== Gallus gallus Serine/arginine repetitive matrix protein 1 (SRRM1) ==

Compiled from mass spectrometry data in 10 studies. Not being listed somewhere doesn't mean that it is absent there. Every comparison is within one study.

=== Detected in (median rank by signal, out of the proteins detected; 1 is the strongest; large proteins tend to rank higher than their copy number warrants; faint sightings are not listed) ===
midbrain | #800 of 5800 (1 study)
chondrogenic micromass culture | #1100 of 5900 (1 study)
DT40 cells | #1300 of 5100 (2 studies, 1200 to 1400)
bursa of Fabricius (Gallus gallus with Reticuloendotheliosis virus) | #1600 of 5600 (1 study)
brain | #1900 of 6300 (1 study)
liver | #2100 of 5300 (1 study)
embryonic fibroblasts | #1400 of 2300 (1 study)
DF-1 cells (Gallus gallus with Infectious bursal disease virus) | #1800 of 2900 (1 study)
DF-1 cells | #2000 of 2800 (1 study)

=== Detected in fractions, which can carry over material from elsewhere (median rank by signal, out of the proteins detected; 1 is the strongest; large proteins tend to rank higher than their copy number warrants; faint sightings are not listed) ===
DT40 cells, chromatin | #310 of 4200 (1 study)

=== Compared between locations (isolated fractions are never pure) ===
Gallus gallus embryo cells | migrasomes (collagen) vs cell body | 2.3x lower (n=3)
Gallus gallus embryo cells | migrasomes (trypsin) vs cell body | 2.2x lower (n=2)